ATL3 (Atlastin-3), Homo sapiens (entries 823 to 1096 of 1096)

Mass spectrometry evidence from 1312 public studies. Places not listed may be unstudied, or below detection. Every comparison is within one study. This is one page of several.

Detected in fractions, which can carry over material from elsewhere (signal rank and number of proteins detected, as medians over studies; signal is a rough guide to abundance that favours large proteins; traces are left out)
ARPE-19 cells, early endosomes: no. 400 of 2600 (1 study)
THP-1 macrophages, lipid droplets: no. 330 of 1600 (1 study)
P493-6 cells, membranes: no. 440 of 2700 (1 study)
umbilical vein endothelial cells, mitochondria: no. 460 of 2900 (1 study)
A549 cells, early endosomes (Homo sapiens with Influenza A virus): no. 730 of 7400 (1 study)
SH-SY5Y cells, plasma membrane: no. 580 of 4600 (1 study)
MCF-12F cells, mitochondria: no. 390 of 2100 (1 study)
HIPEC cells, extracellular vesicles (Homo sapiens with Human betaherpesvirus 5): no. 410 of 2300 (1 study)
lung, soluble fraction: no. 410 of 2300 (1 study)
RPMI 8226 cells, cell surface: no. 470 of 2900 (2 studies, 440 to 500)
virions (Zaire ebolavirus with Homo sapiens): no. 510 of 3300 (1 study)
MDA-MB-231 cells, membranes: no. 590 of 4300 (1 study)
blood plasma, extracellular vesicles: no. 480 of 2700 (2 studies, 450 to 510)
plasma cells, cell surface: no. 550 of 3500 (1 study)
HCT116 cells, nucleus: no. 640 of 4700 (1 study)
HIPEC cells, extracellular vesicles: no. 440 of 2200 (1 study)
SK-N-AS cells, plasma membrane: no. 620 of 4400 (1 study)
brain microvessels, microvessels: no. 380 of 1600 (1 study)
spinal cord, synaptoneurosomes: no. 710 of 5500 (1 study)
L363 cells, cell surface: no. 530 of 3000 (1 study)
IMR-90 cells, insoluble fraction: no. 850 of 7300 (1 study)
skin, cellular extract: no. 380 of 1500 (1 study)
HEK293T cells, microsomes: no. 810 of 6400 (1 study)
HUVEC, extracellular matrix deposit: no. 420 of 1700 (1 study)
16HBE14o- cells, microvesicles: no. 630 of 3800 (1 study)
A549 cells, late endosomes (Homo sapiens with Influenza A virus): no. 900 of 7200 (1 study)
kidney tubulointerstitium, cellular fraction: no. 480 of 2000 (1 study)
IMR-90 cells, soluble fraction: no. 900 of 7100 (1 study)
rhabdomyosarcoma cells, membranes: no. 760 of 4500 (1 study)
BEL-1 cells, cell surface: no. 540 of 2300 (1 study)
KOPN-8 cells, cell surface: no. 530 of 2100 (1 study)
foreskin fibroblasts, cytoplasm: no. 890 of 5900 (1 study)
HCT116 cells, membranes: no. 730 of 3800 (1 study)
vascular smooth muscle cells, extracellular vesicles: no. 740 of 3900 (1 study)
LNCaP cells, extracellular vesicles: no. 740 of 3800 (1 study)
aorta, whole extract: no. 530 of 2000 (1 study)
K562 cells, lysosomes: no. 760 of 3700 (1 study)
Jurkat cells, extracellular vesicles: no. 840 of 4600 (1 study)
trophectoderm stem cells, extracellular vesicles: no. 600 of 2300 (1 study)
HCT116 cells, cytoplasm: no. 660 of 2700 (1 study)
neuroblastoma xenograft, plasma membrane: no. 840 of 4400 (1 study)
adipocytes, mitochondria: no. 580 of 2000 (1 study)
MDA-MB-231 cells, extracellular vesicles: no. 580 of 2000 (1 study)
aorta, heparin cation exchange peak: no. 560 of 1900 (1 study)
NB-EBC1 cells, plasma membrane: no. 930 of 5000 (1 study)
K562 cells, lysosomal insoluble fraction: no. 830 of 3600 (1 study)
RPE1 cells, chromatin: no. 960 of 4600 (1 study)
liver, low-speed pellet: no. 860 of 3600 (1 study)
Kelly cells, plasma membrane: no. 850 of 3400 (1 study)
BEAS-2B cells, cytoplasm: no. 900 of 3800 (1 study)
NCI-H358 cells in decellularized lung scaffold, extracellular matrix extract (Homo sapiens with Rattus norvegicus): no. 800 of 3000 (1 study)
NCCIT cells, membranes: no. 870 of 3400 (1 study)
K562 cells, NP-40-soluble fraction: no. 1100 of 5400 (1 study)
K562 cells, mitochondria insoluble fraction: no. 800 of 2700 (1 study)
N/TERT keratinocytes, cell surface: no. 830 of 2800 (1 study)
AMO-1 cells, cell surface: no. 910 of 3300 (2 studies, 870 to 950)
NBL-S cells, plasma membrane: no. 1100 of 4800 (1 study)
MDA-MB-231 cells, cytosol: no. 1100 of 4200 (1 study)
ASC52telo cells, extracellular vesicles: no. 1000 of 3700 (1 study)
IMR-5 cells, plasma membrane: no. 1200 of 4500 (1 study)
iPSC-derived cardiac fibroblast matrix, decellularized extracellular matrix: no. 1500 of 5700 (1 study)
16HBE14o- cells, microvesicles (Homo sapiens with Mycobacteroides abscessus): no. 1400 of 4500 (1 study)
fibroblasts, cytosol: no. 1600 of 6100 (1 study)
fibroblasts, cytosol (Homo sapiens with Murine respirovirus): no. 1600 of 5900 (1 study)
cerebral cortex, synaptoneurosomes: no. 1600 of 5400 (1 study)

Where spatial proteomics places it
endoplasmic reticulum: MRC-5 cells, fibroblasts, liver, HEK293 cells, SGBS adipocytes, THP-1 cells

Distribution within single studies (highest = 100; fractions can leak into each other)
thyroid cancer cells 100, kidney cancer cell lines 63, pleura cancer cell lines 62, central nervous system cancer cell lines 58, down to haematopoietic and lymphoid cancer cell lines 23
PC-3 cells 100, RERF-LC-KJ cells 18, ABC-1 cells 10
HCC1419 cells 100, SUM149PT cells 89, T47D cells 82, BT-20 cells 81, down to CAL-51 cells 49
foreskin fibroblasts 100, induced pluripotent stem cells 14, embryoid bodies 13
RKO cells 100, HT-29 cells 62, induced pluripotent stem cells 20
foreskin fibroblasts 100, embryoid bodies 19, embryonic stem cells 17
foreskin fibroblasts 100, embryoid bodies 20, embryonic stem cells 18
ECRF24 cells 100, Caki-2 cells 91, A-498 cells 67, Caki-1 cells 41, down to ACHN cells 29
KOPN-8 cells cell surface 100, BEL-1 cells cell surface 95, SEM cells cell surface 48, EBV B lymphoblastoid cells cell surface 47, down to TOM-1 cells cell surface 22
HL-60 cells 100, ML-2 cells 100, OCI-AML3 cells 70, KG-1a cells 65, down to UT-7 cells 15
RPMI-7951 cells 100, SK-MEL-3 cells 48, SK-MEL-1 cells 39, G-361 cells 33, down to A375 cells 19
COG-LL-394h cells 100, RPMI-8402 cells 93, TALL-104 cells 88, ALL-PO cells 84, down to TANOUE cells 18
SU.86.86 cells 100, TT cells 60, KYSE-270 cells 58, COR-L24 cells 30
foreskin fibroblasts 100, 2102Ep cells 13, embryonic stem cells 10
HFE cells 100, NUGC cells 64, MKN cells 43
HUVEC 100, iPSC-derived endothelial cells 93, induced pluripotent stem cells 18
Jurkat cells 100, CAL-33 cells 65, SK-N-AS cells 63, HEK293T cells 24
adipocytes 100, white adipose tissue 65, stromal vascular fraction 36
RPE1 cells 100, U2OS cells 58, HCT116 cells 21, HEK293T cells 15
Huh7 cells 100, SNU-387 cells 57, PLC/PRF/5 cells 40, HuH-1 cells 38, down to HepG2 cells 1
BLM cells 100, NCI-H1975 cells 84, NCI-H2030 cells 68, LPS141 cells 61, down to A431 cells 2
AsPC-1 cells 100, Panc 10.05 cells 95, PANC-1 cells 73, HPAC cells 54, down to MIA PaCa-2 cells 10
GAMG cells 100, A549 cells 71, Jurkat cells 67, LNCaP cells 65, down to HepG2 cells 2
GIN31 cells 100, GIN28 cells 67, astrocytes 62, GIN8 cells 32
GIN31 cells membranes 100, GIN28 cells membranes 52, astrocytes membranes 34, GIN8 cells membranes 32
SK-OV-3 cells 100, ES-2 cells 67, KURAMOCHI cells 64, CaOV3 cells 60, down to A2780 cells 15
T47D cells mitochondria 100, MDA-MB-231 cells mitochondria 94, MCF-12F cells mitochondria 39
fractions of HEK293T cells: REEP5-positive ER membrane vesicles 100, microsomes 9, whole 3
fractions of HEK293T cells: SEC61b-positive ER membrane vesicles 100, microsomes 17, whole 7
fractions of MDA-MB-231 cells: blebbisomes 100, large extracellular vesicles 71, motile vesicles 60, small extracellular vesicles 34

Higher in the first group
human A549 lung carcinoma cells (lysate); actinomycin D + nutlin-3a vs untreated: 2x (n=3)
extracellular vesicles isolated from human amniotic fluid; term vs second trimester gestation: 2x (n=6)
human ASC/TERT1 adipose-derived mesenchymal stem cells carrying an empty vector; osteogenic induction for 14 days vs growth medium (day 0), mock control cells: 3.7x (n=3)
human bone marrow reticulocytes vs human circulating reticulocytes isolated from peripheral blood; bone marrow (immature) reticulocytes vs circulating reticulocytes: 3.5x (n=4)
differentiated epithelial cells of human colon organoids grown in vitro vs stem cells of human colon organoids grown in vitro; differentiated cells vs stem cells: 1.7x (n=3)
cultured human cells (FamC set); Torin plus ATR inhibitor vs Torin alone: 1.4x (n=4)
cultured human cells; FBL knockdown vs scrambled control, 96 h: 1.3x (n=3)
laser-microdissected epithelial cells from human fallopian tube lesions and high-grade serous carcinoma; p53 signature vs FOXJ1-negative epithelium: 1.6x (n=5)
human GSC456 glioblastoma stem cells; YRDC knockdown vs control knockdown, both in high threonine medium: 1.3x (n=4)
human Hap1 cells; chloroquine vs untreated: 1.3x (n=2)
human HCT116 colorectal cancer cells; CSC-enriched spheroids in serum-free 3D culture vs adherent parental cells in serum-containing medium: 2.5x (n=3)
human HEK293 cells; MRPS31 knockout vs wild type: 1.9x (n=4)
human HEK293 cells; ATP5F1B knockout vs wild type: 1.5x (n=3)
human HEK293 wild-type cells; hypoxia (1% O2, 1 week) vs normoxia (21% O2): 1.6x (n=3)
human HEK293T cells; chronic heat stress 39 °C for 1 day vs 37 °C, wild type: 1.5x (n=3)
human HEK293T cells; chronic heat stress 39 °C for 4 days vs 37 °C, Hsp90α knockout: 1.7x (n=3)
human HEK293T cells; cPDS vs untreated: 1.5x (n=5)
human HEK293T cells; cysteine-free medium vs complete medium (24 h): 1.6x (n=4)
human HEK293T cells; MG132 vs DMSO in complete medium: 1.6x (n=4)
human HMC3 microglial cells; narciclasine (24 h) vs DMSO: 1.6x (n=3)
human HMC3 microglial cells; Torin2 (24 h) vs DMSO: 1.6x (n=3)
human HT-1080 fibrosarcoma cells; miR-940 overexpression vs control pre-miR transfection: 1.6x (n=4)
human HT29 colorectal cancer cells; PHD2 and GSTP1 double knockout vs control: 1.6x (n=3)
day-12 induced neurons derived from human H9 embryonic stem cells; ATG12 knockout vs wild type: 1.6x (n=3)
human H9 embryonic stem cell-derived induced neurons at day 20 of differentiation; ATG12 knockout vs wild type: 1.8x (n=4)
small extracellular vesicles from the supernatant of human iPSC-derived astrocytes; TNFα and IL-1β stimulation (14 days) vs unstimulated: 2x (n=5)
human iPSC-derived cardiomyocytes; day 60 vs day 5 of maturation, cTnC D65A mutant: 2.9x (n=3)
human iPSC-derived endothelial cells vs human induced pluripotent stem cells; iPSC-derived endothelial cells (day 21) vs undifferentiated iPSCs: 5.3x (n=3)
human induced pluripotent stem cells differentiated into keratinocytes in culture; day 17 of differentiation vs day 0: 2.5x (n=5)
human Ff-I01 iPSCs differentiated into hepatocyte-like cells in 2D culture; day 4 of differentiation vs day 0 iPSCs: 2.6x (n=2)
human Ff-I01 iPSCs differentiated into hepatocyte-like cells in 2D culture; day 7 of differentiation vs day 0 iPSCs: 5.4x (n=3)
human Ff-I01 iPSCs differentiated into hepatocyte-like cells in 2D culture; day 9 of differentiation vs day 0 iPSCs: 4.4x (n=3)
human Ff-I01 iPSCs differentiated into hepatocyte-like cells in 2D culture; day 11 of differentiation vs day 0 iPSCs: 3.8x (n=3); this study has 3 more such comparisons
human jejunal enteroids derived from adult stem cells; apical-out suspension culture vs Matrigel culture, both in differentiation medium for 6 days: 1.6x (n=4)
human K029A melanoma cells; chronic BRAF-inhibitor resistant vs parental, both DMSO-treated: 5.4x (n=3)
membrane proteins from human lung adenocarcinoma cell lines; CL1-5 cell line vs CL1-0 cell line: 3.5x (n=3)
human MCF10A cells; TGF-β1 (10 days) vs untreated: 1.5x (n=2)
human MCF7 breast cancer cells; long-term estrogen deprivation vs parental regular medium: 1.6x (n=3)
human MDA-MB-231 breast cancer cells; palbociclib (7 days) vs DMSO, in serum-containing medium: 1.8x (n=2)
human MDA-MB-231 breast cancer cells; palbociclib (7 days) vs DMSO, serum-free medium for the last 24 h: 1.6x (n=3)
human MDA-MB-231 triple-negative breast cancer cells; radioresistant vs parental (radiosensitive): 1.9x (n=3)
hSYN1::dTomato-positive cells FACS-sorted from telencephalic organoids grown from human H9 dual reporter stem cells; day 120 vs day 40 in hSYN1::dTomato+ neurons: 1.9x (n=3)
pancreatic cells differentiated in vitro from human embryonic stem cell line HUES8; day 59 duct-like organoids vs day 13 pancreatic progenitors: 2.9x (n=3)
human PaTu-8902 pancreatic cancer cells; 5 uM brequinar (7 days) vs DMSO: 1.4x (n=3)
human RPE1 cells arrested in G1 with palbociclib; palbociclib alone (enlarged) vs palbociclib plus Torin1 for 6 days: 1.8x (n=3)
human SH-SY5Y neuroblastoma cells; retinoic acid (7 days) vs vehicle: quantified only in RA 7 d (n=3)
human SH-SY5Y neuroblastoma cells; FT671 vs DMSO, undifferentiated: 1.8x (n=3)
human SH-SY5Y neuroblastoma cells; retinoic acid in 10% FBS for 6 days vs undifferentiated: 3.6x (n=3)
human SH-SY5Y neuroblastoma cells; retinoic acid then retinoic acid plus TPA in 10% FBS for 6 days vs undifferentiated: 2.2x (n=3)
full-thickness skin biopsies from leg wounds of healthy older adults; 2 days after wounding vs 1 day after wounding: 1.5x (n=14)
patient-derived SU-DIPGXIII diffuse midline glioma cells; FB23-2 (8 µM, 24 h) vs DMSO: 1.6x (n=3)
human SUM159 breast cancer cells; MZ1-resistant vs parental: 1.6x (n=4)
intact dorsal forebrain-enriched telencephalic organoids grown from human H9 embryonic stem cells; day 60 vs day 40: 1.3x (n=3)
human U251 glioblastoma cells under continuous temozolomide treatment; temozolomide for 6 days vs untreated: 1.5x (n=5)
human U251 glioblastoma cells under continuous temozolomide treatment; temozolomide for 10 days vs untreated: 1.5x (n=5)

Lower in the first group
primary human brain astrocytes cultured from healthy cortical tissue; SARS-CoV-2 infection vs mock: 1.4x (n=3)
primary human brain astrocytes cultured from healthy cortical tissue; HIV-1 and SARS-CoV-2 co-infection vs mock: 1.4x (n=3)
human Calu-3 lung adenocarcinoma cells; ancestral SARS-CoV-2 (7 days) vs UV-inactivated ancestral virus: 1.3x (n=3)
human cerebral organoids derived from stem cells; day 25 vs day 0 of differentiation: 1.4x (n=4)
human cerebral organoids derived from stem cells; day 43 vs day 0 of differentiation: 1.6x (n=4)
human cerebral organoids derived from stem cells; day 70 vs day 0 of differentiation: 1.5x (n=4)
colon tissue of patients with metastatic colorectal cancer; primary colorectal carcinoma vs normal adjacent mucosa: 2.8x (n=4)
cultured human cells (FamC set); Torin vs DMSO: 1.4x (n=4)
cultured human cells (FamB set); Torin vs DMSO: 1.4x (n=4)
human neural stem cells differentiated in culture for 14 days vs human neural stem cells in culture; 14 days of differentiation (PBS) vs undifferentiated: 1.9x (n=3)
human neocortex-derived neuroepithelial stem cell cultures; 120 days of differentiation vs undifferentiated stem cells: 1.7x (n=2)
human Hep3B hepatoma cells with endogenous PNPLA3 (HiBiT-tagged); PNPLA3-I148M vs wild-type PNPLA3, both treated with oleic acid for 16 h: 1.3x (n=8)
human HT-29 colorectal adenocarcinoma cells; 25 µM mitragynine (24 h) vs DMSO vehicle: 1.7x (n=5)
H9 human embryonic stem cells differentiating into induced neurons by NGN2 induction; day 2 vs day 0 of neuronal differentiation: 1.5x (n=2)
H9 human embryonic stem cells differentiating into induced neurons by NGN2 induction; day 4 vs day 0 of neuronal differentiation: 2.1x (n=2)
H9 human embryonic stem cells differentiating into induced neurons by NGN2 induction; day 6 vs day 0 of neuronal differentiation: 2.6x (n=2)
H9 human embryonic stem cells differentiating into induced neurons by NGN2 induction; day 8 vs day 0 of neuronal differentiation: 1.6x (n=2); this study has 2 more such comparisons
human iPSC-derived NGN2-induced glial-free excitatory neurons (igNeurons) differentiated from iPSCs; 9 days of differentiation vs undifferentiated iPSCs: 1.8x (n=3)
human iPSC-derived NGN2-induced glial-free excitatory neurons (igNeurons) differentiated from iPSCs; day 15 vs day 9 of differentiation: 3.1x (n=3)
human iPSC-derived NGN2-induced glial-free excitatory neurons (igNeurons) differentiated from iPSCs; day 40 neurons vs undifferentiated iPSCs: 3.1x (n=3)
human iPSC-derived cells carrying doxycycline-inducible NGN2, cultured feeder-free; day 7 of neuronal induction vs undifferentiated iPSCs: 2.5x (n=3)
human iPSC-derived cells carrying doxycycline-inducible NGN2, cultured feeder-free; day 14 of neuronal induction vs undifferentiated iPSCs: 2.5x (n=3)
human induced pluripotent stem cells 201B7 vs human dermal fibroblasts HDF1388 in culture; iPSC 201B7 vs parental dermal fibroblasts: 6.9x (n=3)
infrarenal abdominal aorta tissue from human adults; aneurysm tissue without thrombus vs control aorta: 2.1x (n=5)
human KOLF2.1J iPSCs differentiated into neurons in culture; day 7 of neuronal differentiation vs undifferentiated iPSCs: 1.9x (n=5)
human KOLF2.1J iPSCs differentiated into neurons in culture; day 10 of neuronal differentiation vs undifferentiated iPSCs: 3.3x (n=5)
human KOLF2.1J iPSCs differentiated into neurons in culture; day 14 of neuronal differentiation vs undifferentiated iPSCs: 3.4x (n=5)
human KOLF2.1J iPSCs differentiated into neurons in culture; day 21 of neuronal differentiation vs undifferentiated iPSCs: 3.7x (n=5)
human KOLF2.1J iPSCs differentiated into neurons in culture; day 28 of neuronal differentiation vs undifferentiated iPSCs: 3.7x (n=5)
immortalized human KM155C25 skeletal muscle satellite cells; differentiation day 2 (48 h) vs proliferating myoblasts (day -1): 1.5x (n=3)
immortalized human KM155C25 skeletal muscle satellite cells; differentiation day 3 (72 h) vs proliferating myoblasts (day -1): 1.8x (n=3)
immortalized human KM155C25 skeletal muscle satellite cells; differentiation day 4 (96 h) vs proliferating myoblasts (day -1): 2x (n=3)
liver tissue of patients with metastatic colorectal cancer vs colon tissue of patients with metastatic colorectal cancer; liver metastasis vs normal adjacent colon mucosa: 2.6x (n=4)
RIPA-insoluble protein fraction of human liver tissue; severe alcohol-related hepatitis vs alcohol-related cirrhosis: 1.7x (n=11)
human LNCaP prostate cancer cells vs human RWPE-1 benign prostate epithelial cells; LNCaP prostate cancer cells vs benign RWPE-1 cells, both in MEM: 1.6x (n=3)
human LUHMES cells differentiated towards neurons in culture; day 15 of differentiation vs day 0, wild type: 4.4x (n=3)
surgically resected lung tissue from lung adenocarcinoma patients; lung adenocarcinoma vs matched adjacent normal lung: 10x (n=22)
WHO grade I meningioma tumour tissue from patients; formalin-fixed paraffin-embedded vs fresh frozen preservation: 1.7x (n=8)
human MO3.13 oligodendroglial cell line; PMA (96 h) vs untreated: 1.9x (n=3)
monocyte-derived myeloid cells from healthy human blood donors; CAF-induced MDSC vs immature dendritic cells: 1.7x (n=3)
primary human myotubes differentiated in culture from skeletal muscle myoblasts in serum-free medium; day 10 vs day 1 of differentiation, with IGF1: 1.9x (n=4)
formalin-fixed paraffin-embedded pancreas tissue from people; pancreatoblastoma vs normal: 1.9x (n=9)
laser-microdissected cells from formalin-fixed prostate tissue of a patient with signet ring cell carcinoma; signet ring carcinoma cells vs non-cancerous epithelial cells: 1.7x (n=3)
human SH-SY5Y neuroblastoma cells; differentiated vs undifferentiated, wild type: 1.5x (n=3)
formalin-fixed paraffin-embedded soft tissue sarcoma tumours from patients; synovial sarcoma vs undifferentiated pleomorphic sarcoma: 1.7x (n=8)
sonicate fluid from arthroplasty components removed at revision surgery from people; periprosthetic joint infection vs non-infectious arthroplasty failure: 1.6x (n=24)
human pluripotent stem cells differentiating into cerebral organoids; 8 days vs 0 min of differentiation: 1.4x (n=4)
human SW620 colorectal adenocarcinoma cells vs human SW480 colorectal adenocarcinoma cells; SW620 vs SW480 cells: 1.6x (n=3)
tissue-engineered human veins; reconditioning with whole blood vs decellularized: 1.3x (n=15)

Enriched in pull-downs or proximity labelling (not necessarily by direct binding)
anti-HA pull-downs from human A549 cells constitutively expressing HA-tagged proteins; HA-ATL3 pull-down vs HA tag alone, mock-infected: 970000x (n=4)
anti-HA pull-downs from human A549 cells constitutively expressing HA-tagged proteins; HA-calnexin pull-down vs HA tag alone, mock-infected: 1400x (n=4)
anti-HA pull-downs from human A549 cells constitutively expressing HA-tagged proteins; HA-ATL3 pull-down vs HA tag alone, dengue virus 2 infected: 600000x (n=4)
anti-HA pull-downs of ER-enriched post-mitochondrial fractions from human A549 cells; calnexin-HA pull-down vs untagged-cell pull-down, mock-infected: 6.6x (n=6)
streptavidin pull-downs of biotinylated proteins from human cells expressing APEX constructs; APEX-KCNK3 pull-down vs YFP or empty-vector control: quantified only in APEX-KCNK3 (n=3)
GFP-nanobody pull-downs from human endothelial cells expressing mEGFP-tagged proteins; mEGFP-STXBP5 VAMP-like domain pull-down vs mEGFP alone: 3.4x (n=3)
neutravidin pull-downs of clicked probe-labeled proteins from human epithelial cancer cells; x-alk-IAA probe with UV vs DMSO vehicle: 2.6x (n=4)
neutravidin pull-downs of clicked probe-labeled proteins from human epithelial cancer cells; x-alk-TA probe with UV vs without UV: 2.9x (n=4)
anti-V5 nanobody pull-downs from Toxoplasma gondii ME49-infected human foreskin fibroblasts; V5-MOSPD2 pull-down vs untagged control pull-down: quantified only in V5-MOSPD2 bait (n=2)
anti-HA pull-downs from human glioblastoma cells; CD47 pull-down vs control vector: 5.2x (n=3)
anti-HA pull-downs from human glioblastoma cells; CD47 delta TM pull-down vs control vector: 5.4x (n=4)
immunoprecipitates from DSP-crosslinked human HCT116 cells; anti-Protrudin immunoprecipitation vs no-antibody control: 3x (n=3)
anti-GFP BiCAP pull-downs from human HEK293T cells co-expressing V1 and V2 constructs; FAM134B BiCAP pull-down vs control vector pull-down, both with Torin 1: 3.2x (n=3)
pull-downs of SFB-tagged proteins from human HEK293T cells; SFB-FAM134B pull-down vs SFB-empty pull-down, both with non-targeting siRNA: 9.2x (n=3)
human HEK293T cells expressing EMC3-mScarlet epitope-tag constructs; ER-tag anti-HA IP vs control-tag IP: 93x (n=3)
streptavidin pull-downs of biotinylated proteins from human HMC-1.2 mast cell leukemia cells expressing IRE1β-TurboID vs streptavidin pull-downs of biotinylated proteins from human HMC-1.2 mast cell leukemia cells expressing V5-TurboID; IRE1β-TurboID vs V5-TurboID control, both with tunicamycin: quantified only in IRE1b TM (n=3)
anti-FLAG pull-downs from human Huh7 cells expressing FLAG-tagged dengue virus envelope protein; E273T envelope pull-down vs control pull-down: 7.9x (n=3)
streptavidin pull-downs with biotinylated monobodies from human K562 cell lysate; D-DAM21 pull-down vs L-DAM21 pull-down: quantified only in D-DAM21 (n=3)
anti-HSP27 immunoprecipitations from human LNCaP prostate cancer cells; HSP27 immunoprecipitation vs beads-only control: 2.2x (n=3)
anti-GFP pull-downs from human MCF-7 cells overexpressing GFP-tagged proteins vs anti-GFP pull-downs from human MCF-7 cells overexpressing GFP; GFP-TSPN6 pull-down vs GFP alone: 4x (n=4)
streptavidin pull-downs of biotinylated proteins from human MRC-5/hTERT lung fibroblasts expressing TurboID fusions; STAT1-TurboID vs TurboID-GFP, both with IFN-α2 for 20 min: 2.2x (n=3)
probe-labelled, click-enriched proteins from human PANC-1 cells overexpressing ZDHHC15; ZDHHC15(Y184G) vs wild-type ZDHHC15, both labelled with 20-cPr probe: 11x (n=4)
probe-labelled, click-enriched proteins from human PANC-1 cells overexpressing ZDHHC20; ZDHHC20(Y181G) vs wild-type ZDHHC20, both labelled with 18-Bz probe: 7x (n=4)
KMT2A-rearranged B-cell precursor acute lymphoblastic leukemia patient-derived xenograft cells isolated from spleens of NSG mice; surface biotinylation pull-down vs non-biotinylated control: 4x (n=11)
streptavidin-enriched proteins from human SJSA-1 cells photo-crosslinked with clickable probes; probe 1 vs Navtemadlin alone without probe: 2.3x (n=4)
streptavidin-enriched proteins from human SJSA-1 cells photo-crosslinked with clickable probes; probe 2 vs Navtemadlin alone without probe: 3.7x (n=4)
biotin-azide Neutravidin pull-downs of photo-crosslinked probe-labelled proteins from human SJSA-1 cells; OB-b3 probe (1 µM) vs null probe (20 µM): 4x (n=4)
biotin-azide Neutravidin pull-downs of photo-crosslinked probe-labelled proteins from human SJSA-1 cells; OP-1 probe (10 µM) vs null probe (20 µM): 3.5x (n=4)
biotin-azide Neutravidin pull-downs of photo-crosslinked probe-labelled proteins from human SJSA-1 cells; PP-2 probe (5 µM) vs null probe (20 µM): 6.6x (n=4)
biotin-neutravidin enrichments of photo-crosslinked, clicked proteins from human SJSA-1 osteosarcoma cells; probe PP-2 vs parent compound without probe: 7.8x (n=4)

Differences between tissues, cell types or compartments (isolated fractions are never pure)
Homo sapiens; embryonal carcinoma cells vs foreskin fibroblasts: 7.1x lower (n=3)
Homo sapiens extracellular vesicles; adipocyte-fraction EVs vs stromal vascular fraction EVs: 1.7x lower (n=11)
Homo sapiens; primary adipocytes vs stromal vascular fraction: 2.7x higher (n=7)
Homo sapiens; blood outgrowth endothelial cells vs umbilical vein endothelial cells, both untreated: 1.5x higher (n=3)
archival FFPE triple-negative breast cancer tissue, laser-microdissected cellular neighborhoods; immune-enriched vs tumor-enriched cellular neighborhood: 1.6x higher (n=4)
Homo sapiens culture medium; CAF secretome vs colorectal cancer cell secretome: 1.5x higher (n=9)
Homo sapiens CD4+ T cells; membrane/organelle fraction vs cytosol, resting cells: 5.4x higher (n=3)
cortical brain tissue of healthy adult humans; isolated cerebral vessels vs bulk cortical tissue: 7.6x higher (n=4)
conditioned medium of human DiFi colorectal cancer cells; supermeres vs extracellular vesicle pellet, 2D culture: quantified only in EV pellet 2D (n=3)
Homo sapiens; embryonic stem cells vs foreskin fibroblasts: 10x lower (n=3)
Homo sapiens; fibroblasts vs embryonic stem cells: 8x higher (n=3)
laser-capture microdissected formalin-fixed lung tissue from humans; fibroblastic foci vs IPF alveoli: 9.5x higher (n=12)
Homo sapiens; fibroblasts vs iPSCs: 7.2x higher (n=3)
Homo sapiens; foreskin fibroblasts vs H9 embryonic stem cells: 5.9x higher (n=3)
Homo sapiens; foreskin fibroblasts vs HS980 embryonic stem cells: 5.6x higher (n=3)
Homo sapiens foreskin fibroblasts; nuclear vs cytoplasmic fraction, mock-infected: 7.2x lower (n=3)
human HEK293T cells expressing cleavable epitope-tagged REEP5; microsomes vs cell lysate: 2.3x higher (n=3)
human HEK293T cells expressing cleavable epitope-tagged SEC61b; microsomes vs cell lysate: 2.1x higher (n=3)
Homo sapiens; HepG2 cells vs PH5CH hepatocytes: 54x lower (n=3)
Homo sapiens; HLE cells vs PH5CH hepatocytes: 1.6x higher (n=3)
Homo sapiens; HT-29 cells vs iPSCs: 3.1x higher (n=3)
Homo sapiens; Huh-7 Lunet hepatoma cells vs HEK293 cells: 8.8x higher (n=4)
Homo sapiens; HUVECs vs iPSCs: 5.6x higher (n=3)
Homo sapiens; hiPS cells vs HEK293 cells, both carrying inducible KRAB-dCas9: 15x higher (n=3)
sorted cells of the IDH1-mutant astrocytoma-derived line LGG275 after growth factor withdrawal; CD44-negative GLAST-negative oligodendrocyte-like cells vs CD44-positive GLAST-positive astrocyte-like cells: 1.8x lower (n=3)
Homo sapiens; liver sinusoidal endothelial cells vs hepatocytes: 1.7x lower (n=3)
Homo sapiens; MCF-7 vs HEK293 cells: 5.5x higher (n=3)
extracellular vesicles from human MDA-MB-231 breast cancer cells; MoVes vs small EVs: 1.8x higher (n=3)
Homo sapiens; monocytes vs CD8+ T cells: 4.3x higher (n=4)
Homo sapiens; hSYN1::dTomato+ neurons vs SOX2::EGFP+ progenitors at day 60: 2.2x lower (n=3)
Homo sapiens; hSYN1::dTomato+ neurons vs SOX2::EGFP+ progenitors at day 90: 2.2x lower (n=3)
Homo sapiens; hSYN1::dTomato+ neurons vs SOX2::EGFP+ progenitors at day 120: 1.7x lower (n=3)
Homo sapiens; islets vs exocrine tissue, non-pregnant: 1.6x lower (n=6)
Homo sapiens; RKO cells vs iPSCs: 4.9x higher (n=3)
Homo sapiens; SCC-25 cells vs HSC-6 cells: 4x higher (n=3)
Homo sapiens; whole adipose tissue vs stromal vascular fraction: 1.8x higher (n=7)

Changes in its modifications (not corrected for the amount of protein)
S535 phosphorylation (Q6DD88): human NCI-H358 lung cancer cells; MRTX1257 (24 h) vs DMSO: 1.5x higher (n=4)
S535 phosphorylation (Q6DD88): human HaCaT cells; 10% serum (10 min) vs untreated: 1.8x higher (n=4)
S535 phosphorylation (Q6DD88): human hepatocellular carcinoma cells, phosphopeptide-enriched; glucagon vs vehicle: 12x higher (n=4)
S535 phosphorylation (Q6DD88): human pancreatic ductal adenocarcinoma cells; copanlisib plus subasumstat (24 h) vs vehicle control (24 h): 1.7x higher (n=3)
S535 phosphorylation (Q6DD88): human retinal pigment epithelial cells; USP7 inhibitor (2 h) vs untreated: 2.1x higher (n=3)
S535 phosphorylation (Q6DD88): human retinal pigment epithelial cells; USP7 inhibitor (4 h) vs untreated: 1.8x higher (n=2)
S535 phosphorylation (Q6DD88): human SW-480 colorectal adenocarcinoma cells; LB-100 (4 µM, 12 h) vs untreated: 1.9x higher (n=4)